**Schizosaccharomyces pombe hsp10, 10 kDa heat shock protein, mitochondrial**

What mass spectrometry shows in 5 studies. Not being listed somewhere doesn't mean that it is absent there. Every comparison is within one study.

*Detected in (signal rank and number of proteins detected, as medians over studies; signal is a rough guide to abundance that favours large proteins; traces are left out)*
  cultured cells	no. 210 of 1800 (4 studies, 180 to 260)

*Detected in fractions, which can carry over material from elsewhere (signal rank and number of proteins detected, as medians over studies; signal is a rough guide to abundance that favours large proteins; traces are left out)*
  cultured cells, culture medium	no. 140 of 2800 (1 study)

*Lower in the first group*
  culture medium of Schizosaccharomyces pombe cells grown in defined synthetic medium for 12 h; phosphate starvation for 12 h vs phosphate-replete medium: 2.2-fold (n=3)